# Francisella tularensis subsp. novicida lpxL mutant versus wild type: membrane-enriched proteome at 37 °C

Wild-type Francisella tularensis subsp. novicida U112 and a transposon insertion mutant of lpxL (FTN_0071) were grown in tryptic soy broth with cysteine at 37 °C and harvested in log phase. LpxL is a late acyltransferase that adds a secondary acyl chain during lipid A biosynthesis, so its loss changes the structure of the lipid A anchor of lipopolysaccharide in the outer membrane. The insertion carries a kanamycin resistance cassette. Cells were sonicated, unbroken cells were removed, and the envelope was collected as a 39,000 × g pellet, a crude membrane-enriched fraction.

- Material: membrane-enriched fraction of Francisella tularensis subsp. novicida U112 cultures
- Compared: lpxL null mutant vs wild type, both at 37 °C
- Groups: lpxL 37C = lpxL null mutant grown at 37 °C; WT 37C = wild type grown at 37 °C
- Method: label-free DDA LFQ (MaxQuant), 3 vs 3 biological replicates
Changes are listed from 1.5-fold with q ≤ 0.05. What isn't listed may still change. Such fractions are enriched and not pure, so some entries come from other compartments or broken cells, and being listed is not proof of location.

Of 928 proteins compared, 11 were higher and 12 lower in “lpxL 37C” than in “WT 37C”.

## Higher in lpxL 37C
ABC-type nitrate/sulfonate/bicarbonate transport system, ATPase component (FTN_0151) [A0Q496]: 51×, 3/3 agree; Siderophore biosynthesis protein (frgA) [A0Q8H4]: 9.6×, 3/3 agree; Elongation factor Tu (tuf) [A0Q874]: 3.9×, 3/3 agree; Type IV / VI secretion system DotU domain-containing protein (FTN_1316) [A0Q7H7]: 3.7×, 2/2 agree; SufS activator complex, sufB subunit (sufB) [A0Q674]: 3.6×, 3/3 agree; Uncharacterized protein (FTN_1172) [A0Q743]: 2.4×, 3/3 agree; Cyanophycinase (cphB) [A0Q775]: 2.3×, 3/3 agree; Enoyl-[acyl-carrier-protein] reductase (fabl) [A0Q794]: 2.3×, 3/3 agree.
Inorganic pyrophosphatase (ppa) [A0Q6C9]: 2.1×, 3/3 agree; Transketolase (tktA) [A0Q7J3]: 1.9×, 3/3 agree; Peptidoglycan-associated lipoprotein, OmpA family (pal) [A0Q4U8]: 1.8×, 3/3 agree.

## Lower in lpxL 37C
LPS-assembly protein LptD (ostA2) [A0Q5U0]: 29×, 3/3 agree; Elongation factor P (efp) [A0Q415]: 6.7×, 3/3 agree; Bacterial lipoprotein FTN_1103 (FTN_1103) [A0Q6X4]: 4×, 3/3 agree; Uncharacterized protein (FTN_1261) [A0Q7C7]: 3.9×, 3/3 agree; Serine-type D-Ala-D-Ala carboxypeptidase (FTN_0635) [A0Q5L3]: 3.5×, 3/3 agree; M13 family metallopeptidase (pepO) [A0Q757]: 3×, 3/3 agree; Peptidase, U61 family (FTN_1613) [A0Q8A8]: 2.5×, 3/3 agree; Uncharacterized protein (FTN_0103) [A0Q449]: 2.2×, 3/3 agree; Histidine acid phosphatase (FTN_0022) [A0Q3W8]: 2.2×, 3/3 agree; Beta-lactamase (blaA) [A0Q6M5]: 2.1×, 3/3 agree; Aminotransferase class I/classII large domain-containing protein (FTN_0861) [A0Q684]: 1.8×, 3/3 agree; Uncharacterized protein (FTN_1451) [A0Q7V4]: 1.6×, 3/3 agree.

The LPS-assembly protein LptD, which inserts lipopolysaccharide into the outer membrane, is strongly lower in the mutant, in line with a disturbed lipid A pathway. An ABC transporter ATPase (FTN_0151) and the siderophore biosynthesis protein FrgA are among the largest increases. The mutant is a single transposon-library isolate, so some differences could come from its own background rather than from losing lpxL.